Title: Ankrd44, Serine/threonine-protein phosphatase 6 regulatory ankyrin repeat subunit B, Mus musculus [B2RXR6]

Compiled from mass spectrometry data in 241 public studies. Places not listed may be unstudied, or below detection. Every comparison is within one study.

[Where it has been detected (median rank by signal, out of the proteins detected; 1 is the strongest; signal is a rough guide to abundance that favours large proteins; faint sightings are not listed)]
lung neutrophils | rank 390 of 4000 (2 studies, 310 to 460)
peritoneal mast cells | rank 450 of 4700 (1 study)
B cells | rank 560 of 6000 (3 studies, 550 to 780)
Th2 cells | rank 640 of 7200 (2 studies, 560 to 720)
spleen T cells | rank 460 of 3300 (1 study)
cytotoxic T cells | rank 670 of 6600 (5 studies, 590 to 810)
synovial fluid cells | rank 480 of 3100 (1 study)
liver sinusoidal endothelial cells | rank 780 of 6500 (1 study)
blood myeloid cells | rank 760 of 6000 (1 study)
AML cells | rank 740 of 5600 (1 study)
peritoneal exudate cells | rank 680 of 4700 (1 study)
lymph node T cells | rank 830 of 7000 (1 study)
spleen B cells | rank 820 of 5900 (2 studies, 630 to 1000)
naive CD4+ T cells | rank 690 of 3500 (4 studies, 280 to 1000)
liver endothelial cells | rank 760 of 4100 (1 study)
CD4+ T cells | rank 930 of 6100 (9 studies, middle half 730 to 1400)
naive CD8+ T cells | rank 820 of 4700 (2 studies, 530 to 1100)
activated CD4+ T cells | rank 830 of 4600 (2 studies, 690 to 970)
activated splenocytes | rank 870 of 5000 (1 study)
blood basophils | rank 750 of 3700 (1 study)
natural killer cells | rank 840 of 4600 (2 studies, 490 to 1200)
T-cell blasts | rank 800 of 4100 (1 study)
bone marrow neutrophils | rank 820 of 4000 (3 studies, 410 to 1200)
T cells | rank 930 of 5100 (4 studies, 690 to 1300)
bone marrow monocytes | rank 860 of 4100 (1 study)
blood progenitor cells | rank 1300 of 8300 (1 study)
spinal cord macrophages | rank 1300 of 8400 (1 study)
bone marrow pro/pre-B cells | rank 940 of 4200 (1 study)
preosteoclasts | rank 1100 of 5600 (1 study)
CD8+ T cells | rank 1200 of 6500 (14 studies, middle half 1000 to 1700)
Hoxb8-derived neutrophils | rank 970 of 3900 (1 study)
glomeruli | rank 1500 of 9700 (1 study)
alveolar macrophages | rank 1000 of 4000 (1 study)
MutuDC cells | rank 1300 of 6400 (1 study)
activated B cells | rank 1500 of 7800 (2 studies, 950 to 2000)
marginal zone B cells | rank 1200 of 4900 (1 study)
splenic marginal zone B cells | rank 1200 of 4900 (1 study)
peritoneal macrophages | rank 1500 of 6800 (1 study)
glomerular endothelial cells | rank 1200 of 4000 (1 study)
Hoxb8 progenitor cells | rank 1300 of 4800 (1 study)
cultured microglia | rank 1600 of 7000 (1 study)
lineage-negative bone marrow cells | rank 1300 of 4000 (1 study)
activated T cells | rank 1000 of 2300 (1 study)
podocytes | rank 1600 of 5500 (2 studies, 1400 to 1700)
γδT17 cells | rank 1700 of 6100 (1 study)
microglia | rank 1700 of 6100 (8 studies, middle half 1500 to 1800)
kidney glomerulus | rank 2000 of 8800 (1 study)
spleen | rank 1800 of 6600 (11 studies, middle half 1200 to 2500)
dorsal root ganglion macrophages | rank 950 of 1900 (1 study)
bone marrow | rank 1500 of 4400 (4 studies, 1100 to 2200)
splenic CD4+ T cells | rank 920 of 1700 (1 study)
thymus | rank 2000 of 7800 (3 studies, 530 to 2600)
bone marrow-derived dendritic cells | rank 1300 of 3200 (1 study)
2-cell embryo | rank 1100 of 2200 (1 study)
4-cell embryo | rank 1400 of 3600 (2 studies, 1000 to 1800)
1-cell embryo | rank 1200 of 2500 (1 study)
MIN6 cells | rank 1900 of 5600 (2 studies, 1700 to 2000)
Ba/F3 cells | rank 1800 of 5300 (2 studies, 1700 to 1900)
pericytes | rank 1800 of 5000 (1 study)
splenic red pulp macrophages | rank 2000 of 6400 (1 study)
late 2-cell embryo | rank 1900 of 5200 (2 studies, 1800 to 2000)
8-cell embryo | rank 1300 of 2400 (3 studies, 840 to 2000)
hematopoietic progenitor cells | rank 2100 of 6600 (1 study)
MII oocytes | rank 1900 of 5200 (3 studies, 1300 to 2300)
bone marrow inflammatory monocytes | rank 2200 of 6700 (1 study)
late 1-cell embryo | rank 2000 of 5200 (2 studies, 1700 to 2300)
lung | rank 2200 of 6000 (16 studies, middle half 1600 to 2600)
colon | rank 2700 of 8800 (3 studies, 2600 to 6300)
cortical neurons | rank 2200 of 5400 (3 studies, 1900 to 4200)
lung tumor | rank 2200 of 5500 (1 study)
subcutaneous adipose tissue | rank 2400 of 6200 (2 studies, 1800 to 3000)
induced regulatory T cells | rank 1900 of 3800 (1 study)
forebrain | rank 2600 of 7600 (1 study)
oocytes | rank 1800 of 3600 (2 studies, 1400 to 2300)
immortalized bone marrow-derived macrophages | rank 1900 of 3900 (2 studies, 1800 to 2100)
lung fibroblasts | rank 2600 of 7100 (1 study)
cortical thymic epithelial cells | rank 1700 of 2900 (1 study)
morula | rank 2100 of 4300 (2 studies, 1800 to 2400)
mammary xenograft tumor (Homo sapiens with Mus musculus) | rank 3000 of 8300 (1 study)
Hoxb8-derived macrophages | rank 2400 of 5100 (2 studies, 2000 to 2800)
spermatocytes | rank 2900 of 7000 (1 study)
pancreatic islets | rank 2900 of 7200 (4 studies, 2300 to 3600)
mesangial cells | rank 2100 of 3500 (1 study)
full-grown oocytes | rank 2000 of 3200 (2 studies, 1100 to 2800)
bone marrow-derived dendritic cells (Mus musculus with Murine coronavirus) | rank 1800 of 2600 (1 study)
oocytes and preimplantation embryos | rank 1800 of 2600 (1 study)
bone marrow-derived macrophages | rank 2800 of 6200 (7 studies, 1400 to 3400)
liver-recruited macrophages | rank 2400 of 4600 (1 study)
embryo head | rank 3100 of 7400 (1 study)
mini-oocytes | rank 2900 of 6000 (1 study)
RAW264.7 cells | rank 2600 of 4900 (1 study)
visceral adipose tissue | rank 3000 of 6400 (2 studies, 2800 to 3200)
epididymal white adipose tissue | rank 2900 of 6200 (3 studies, 2800 to 4000)
gonadal adipose tissue | rank 3100 of 6400 (1 study)
cortical neurons (Mus musculus with West Nile virus) | rank 2700 of 4800 (1 study)
skin fibroblasts | rank 2800 of 5400 (1 study)
preMegE bone marrow progenitors | rank 2500 of 4200 (1 study)
calvaria | rank 2600 of 4600 (1 study)
glomerulus | rank 3000 of 6100 (3 studies, 2700 to 3700)
Th17 cells | rank 2700 of 4600 (2 studies, 1900 to 3400)
leukemia stem cells | rank 3200 of 6100 (2 studies, 1600 to 4800)
subcutaneous white adipose tissue | rank 3400 of 7100 (2 studies, 3200 to 3700)
jejunum | rank 3600 of 7600 (2 studies, 940 to 6300)
ML-1 cells | rank 3500 of 7100 (1 study)
adipose tissue | rank 3400 of 6500 (1 study)
kidney | rank 3700 of 7900 (3 studies, 3400 to 5300)
forearm bone | rank 3400 of 6400 (1 study)
cortical GFP-negative cells | rank 2900 of 4700 (1 study)
small intestine | rank 3600 of 6900 (1 study)
femur | rank 3400 of 6200 (1 study)
gastric epithelial cells | rank 2900 of 4400 (1 study)
brown adipose tissue | rank 3000 of 4700 (3 studies, 2700 to 4200)
mIMCD3 cells | rank 3300 of 5400 (1 study)
liver | rank 3800 of 7200 (8 studies, middle half 2900 to 4300)
stomach | rank 3800 of 7100 (1 study)
pelvis | rank 3500 of 6100 (1 study)
BV-2 cells | rank 3800 of 7100 (2 studies, 3500 to 4100)
cortical astrocytes | rank 3700 of 6500 (1 study)
BMA3.1A7 cells | rank 3400 of 5500 (1 study)
N9 microglia | rank 3700 of 6300 (1 study)
macrophages | rank 3400 of 5500 (2 studies, 3200 to 3700)
retina | rank 3800 of 6500 (2 studies, 3700 to 3800)
NSC-34 cells | rank 3700 of 6300 (1 study)
embryonic fibroblasts | rank 4300 of 8200 (5 studies, 2100 to 6100)
Hepa 1-6 cells | rank 4300 of 7800 (1 study)
gonadal white adipocytes | rank 4200 of 7600 (1 study)
immortalized macrophages | rank 3400 of 4900 (1 study)
fibroblasts | rank 4400 of 7900 (1 study)
diaphragm | rank 3900 of 6100 (1 study)
sciatic nerve | rank 4200 of 7000 (3 studies, 4100 to 4800)
colon epithelial cells | rank 4400 of 7300 (2 studies, 4100 to 4600)
thalamus | rank 4800 of 8800 (1 study)
large intestine | rank 4400 of 7300 (1 study)
primary neurons | rank 5000 of 9200 (1 study)
brain | rank 5100 of 9400 (3 studies, 4200 to 5500)
dorsal root ganglion | rank 4600 of 7600 (2 studies, 3600 to 5600)
thoracic aorta | rank 4900 of 7900 (1 study)
spermatogonia | rank 4700 of 7300 (1 study)
brain endothelial cells | rank 4800 of 7200 (1 study)
spinal cord | rank 4800 of 6900 (1 study)
cerebral cortex | rank 4800 of 7000 (3 studies, 4000 to 5000)
round spermatids | rank 4900 of 7000 (1 study)
IMG microglial cells | rank 5200 of 7700 (2 studies, 4800 to 5600)
C2C12 cells | rank 5000 of 7200 (1 study)
striatum | rank 5400 of 7800 (3 studies, 4300 to 5800)

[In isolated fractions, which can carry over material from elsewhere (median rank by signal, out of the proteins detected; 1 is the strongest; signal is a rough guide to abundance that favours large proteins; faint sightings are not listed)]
induced regulatory T cells, cell surface | rank 320 of 2400 (1 study)
bone marrow, cytoplasm | rank 1300 of 7300 (1 study)
bone marrow neutrophils, neutrophil extracellular traps | rank 1100 of 4600 (1 study)
gonadal white adipocytes, culture medium | rank 1900 of 6900 (1 study)
lung, nuclear extract | rank 2100 of 7400 (1 study)

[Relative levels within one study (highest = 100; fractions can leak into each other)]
glomerular endothelial cells 100, podocytes 49, mesangial cells 31
thymus 100, spleen 96, lung 4
late 1-cell embryo 100, late 2-cell embryo 99, 4-cell embryo 93, MII oocytes 90, down to blastocyst 25
cultured microglia 100, microglia 96, BV-2 cells 14
lung 100, bone marrow 90, spleen 61, gonadal adipose tissue 43, down to liver 15
fractions of neural stem cells: whole 100, cytosol 55, nucleus 5

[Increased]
primary B cells from mouse lymph nodes, activated in culture | rapamycin vs no rapamycin, both with anti-IgM + anti-CD40 + IL-4 | 1.6-fold (n=3)
mouse Ba/F3 cells expressing FLT3-ITD with the insertion in the juxtamembrane domain | quizartinib (24 h) vs untreated | 1.6-fold (n=4)
mouse Ba/F3 cells expressing FLT3-ITD with the insertion in the tyrosine kinase domain | quizartinib (24 h) vs untreated | 1.5-fold (n=4)
corpus callosum of mice | lysolecithin lesion at 7 dpi vs no injection | 1.5-fold (n=4)
corpus callosum of mice | lysolecithin lesion at 14 dpi vs no injection | 1.6-fold (n=5)
medium conditioned for 24 h by gonadal white adipose tissue adipocytes from high-fat-diet-fed mice | medium from Atg7 knockout adipocytes vs medium from wild type adipocytes, both on high-fat diet | 1.6-fold (n=4)
neutrophils differentiated from mouse Hoxb8 cells for 4 days vs mouse Hoxb8 cell-derived progenitors, before differentiation | day 4 neutrophils vs day 0 progenitors, control cells | 1.7-fold (n=3)
cytoplasmic fraction of livers from 3-month-old C57BL/6 mice | hepatocyte-specific Atg7 knockout vs control | 2.2-fold
liver of mice | high-fat diet vs normal chow diet | 1.5-fold (n=8)
oocytes isolated from mouse ovaries | postnatal day 5 vs day 2 | 5.8-fold (n=6)
pancreas of mice | cerulein-induced acute pancreatitis vs sham | 1.9-fold (n=6)
sorted blood reticulocytes of mice | Maea conditional knockout (Vav1-Cre) vs wild type | 2.2-fold (n=2)
spleen of C57BL/6J mice | 4 weeks vs 1 week of age | 2.3-fold (n=10)

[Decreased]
primary B cells from mouse lymph nodes, activated in culture | LPS + IL-4 stimulation vs naive | 2.1-fold (n=3)
primary B cells from mouse lymph nodes | activated vs naive | 2.8-fold (n=3)
CD19+ B cells sorted from lymph nodes of adult C57BL/6 mice | LPS and IL-4 (24 h) vs naive | 1.7-fold (n=3)
B cells purified from lymph nodes of adult C57BL/6 mice | anti-CD40 + IL-4 (40 h) vs naive | 2.7-fold (n=3)
B cells purified from lymph nodes of adult C57BL/6 mice | anti-IgM (40 h) vs naive | 2.9-fold (n=3)
B cells purified from lymph nodes of adult C57BL/6 mice | anti-IgM + anti-CD40 (40 h) vs naive | 4.2-fold (n=3)
B cells purified from lymph nodes of adult C57BL/6 mice | anti-IgM + anti-CD40 + IL-4 (40 h) vs naive | 5.3-fold (n=3)
B cells purified from lymph nodes of adult C57BL/6 mice | anti-IgM + IL-4 (40 h) vs naive | 4.7-fold (n=3)
blastocysts from C57BL/6J female x PWK/PhJ male mice, cultured in vitro from 8-cell embryos vs full-grown oocytes of C57BL/6J female mice | blastocyst vs full-grown oocyte | quantified only in Full-grown oocyte (n=2)
primary CD4+ T cells from mice transduced with an empty vector | CD3/CD28 activation for 24 h vs non-stimulated, empty vector | 1.6-fold (n=4)
primary CD4+ T cells from mice transduced with an empty vector | CD3/CD28 activation for 48 h vs non-stimulated, empty vector | 1.8-fold (n=4)
CD8+ T cells from wild-type mice | CD3/CD28 stimulation for 48 h vs not stimulated, Foxk1 knockout | 2.1-fold (n=4)
EpCAM+ colonic epithelial cells sorted from distal colon of C57BL/6 mice | wild-type C. rodentium-attached cells (6 dpi) vs uninfected | 2.3-fold (n=3)
EpCAM+ colonic epithelial cells sorted from distal colon of C57BL/6 mice | CRM12 C. rodentium-attached cells (6 dpi) vs uninfected | 2.2-fold (n=3)
mouse Hepa1-6 hepatoma cells | 6-AN/Cys@ZIF-8 (24 h) vs untreated | 1.7-fold (n=4)
immortalized adult-derived mouse microglial (IMG) cells | LPS (24 h) vs untreated, in Kdm5b knockout cells | 1.7-fold (n=3)
immortalised bone marrow-derived macrophages (iBMDM) from mice, control sgRNA | LPS (12 h) vs untreated | 1.7-fold (n=4)
kidney of adult male C57Bl6 mice | 30% caloric restriction vs ad libitum feeding, both with vehicle | quantified only in ad libitum (n=5)
liver of C57BL/6J mice | 4 weeks vs 1 week of age | 2.4-fold (n=10)
cultured primary mouse mast cells | IgE and IL-4 vs untreated | 1.9-fold (n=4)
allograft tumors of mouse melanoma cells grown in C57BL/6 mice | Ndufs4 knockout vs non-targeting control | 1.3-fold (n=4)
naive CD4+ T cells purified from spleens of mice | 24 h activation with anti-CD3/CD28 vs resting, young mice | 1.7-fold (n=3)
sorted male germ cells from mouse testis | early pachytene vs zygotene spermatocytes | 1.6-fold (n=3)
flow-sorted splenic CD4+ T cells from Plasmodium chabaudi-infected mice at day 6 of infection | activated (CD11a-positive) vs control (CD11a-negative) CD4+ T cells, in wild-type mice | 1.6-fold (n=3)
flow-sorted splenic CD4+ T cells from Plasmodium chabaudi-infected mice at day 6 of infection | activated (CD11a-positive) vs control (CD11a-negative) CD4+ T cells, in P2rx7 knockout mice | 1.5-fold (n=3)
subcutaneous white adipose tissue of male C57BL/6J mice | cold (5 °C) vs thermoneutral (30 °C), 3 weeks | 1.7-fold (n=5)

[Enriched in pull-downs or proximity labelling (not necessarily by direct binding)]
Strep-Tactin pull-downs from short-term expanded primary CD4+ T cells of mice | CD5-OST pull-down vs wild-type control pull-down, not stimulated | 7-fold (n=3)
Strep-Tactin pull-downs from short-term expanded primary CD4+ T cells of mice | CD5-OST pull-down vs wild-type control pull-down, anti-CD3 and anti-CD4 stimulation for 120 s | 4.6-fold (n=3)
Strep-Tactin pull-downs from short-term expanded primary CD4+ T cells of mice | CD5-OST pull-down vs wild-type control pull-down, anti-CD3 and anti-CD4 stimulation for 300 s | 5.9-fold (n=3)
Strep-Tactin pull-downs from short-term expanded OT-I CD8+ T cells of mice | CD3ζ-OST pull-down vs untagged control, both stimulated with N4 for 30 s | 6-fold (n=3)
pull-downs with biotinylated peptides from sciatic nerve axoplasm of mice | R4 peptide pull-down vs N4 control peptide pull-down | quantified only in R4 peptide (n=3)

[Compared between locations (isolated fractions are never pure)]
Mus musculus | cTECs vs mTECs | 1.3-fold higher (n=3)
Mus musculus | kidney vs brain | 1.4-fold higher (n=2)
Mus musculus nuclear extract | kidney vs liver, ZT10 | 1.8-fold higher (n=3)
Mus musculus nuclear extract | lung vs liver, ZT7 | 4.6-fold higher (n=3)
Mus musculus nuclear extract | lung vs liver, ZT10 | 6.1-fold higher (n=3)
Mus musculus | mesangial cells vs endothelial cells | 3.2-fold lower (n=5)
mouse neural stem cells | nucleus vs whole cell input | 15-fold lower (n=4)
mouse neural stem cells | nucleus vs cytosol | 12-fold lower (n=4)
Mus musculus | sorted mast cells vs total peritoneal exudate cells | 1.6-fold higher (n=6)
Mus musculus | podocytes vs endothelial cells | 2.1-fold lower (n=5)
Mus musculus | preCFU-E vs preMegE, both wild type | 1.8-fold lower (n=3)
Mus musculus T-cell blasts | TIS vs parental cell lysate | 3.1-fold lower (n=3)
Mus musculus T-cell blasts | exosomes vs parental cell lysate | 20-fold lower (n=3)
Mus musculus T-cell blasts | exosomes vs parental cell lysate | 3.8-fold lower (n=3)

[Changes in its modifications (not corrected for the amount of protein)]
S983 phosphorylation (B2RXR6): mouse 3T3-L1 adipocytes differentiated in culture | insulin (100 nM, 10 min) vs no insulin, in control cells | 1.5-fold higher (n=6)
S983 phosphorylation (B2RXR6): mouse 3T3-L1 adipocytes differentiated in culture | insulin (100 nM, 10 min) vs no insulin, in MPQ-treated cells | 1.5-fold higher (n=4)
S983 phosphorylation (B2RXR6): mouse Ba/F3 pro-B cells expressing JAK2 | JAK2 V617F vs wild-type JAK2, both untreated | 2-fold higher (n=4)
S983 phosphorylation (B2RXR6): mouse Ba/F3 pro-B cells expressing JAK2 | EPO vs untreated, wild-type JAK2 | 2.3-fold higher (n=4)
S983 phosphorylation (B2RXR6): hippocampus of adult male C57BL/6N mice | pilocarpine-induced status epilepticus vs mock treatment, both 4 h after, diazepam given to both | 1.4-fold higher (n=4)